# Serpina3b Serine protease inhibitor A3B in Mus musculus

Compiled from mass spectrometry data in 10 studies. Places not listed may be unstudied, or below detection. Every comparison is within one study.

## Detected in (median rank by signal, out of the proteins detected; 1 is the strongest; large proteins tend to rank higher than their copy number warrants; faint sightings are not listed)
  back skin dermis  rank 220 of 1900 (1 study)
  paw skin  rank 810 of 6900 (2 studies, 600 to 1000)
  ear dermis  rank 650 of 2000 (1 study)
  blood plasma  rank 900 of 2400 (1 study)
  skin  rank 2200 of 5400 (2 studies, 520 to 3900)
  cerebral cortex  rank 3200 of 7700 (2 studies, 3100 to 3300)

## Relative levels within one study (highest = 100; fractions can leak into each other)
  paw skin 100

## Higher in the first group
  lung of adult C57BL/6J mice | bleomycin (21 days) vs PBS, in wild type | 3.2x (n=3)

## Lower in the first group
  lung of adult C57BL/6J mice | Adh5 knockout vs wild type, both bleomycin-treated | 2.5x (n=3)
  back skin of adult mice | imiquimod with vehicle gel vs vehicle gel only | 2.4x (n=6)
  back skin of adult mice | cligosiban vs vehicle gel, both with imiquimod | 2.4x (n=6)
  back skin of adult mice | anti-IL-17RA antibody vs vehicle gel, both with imiquimod | 3x (n=6)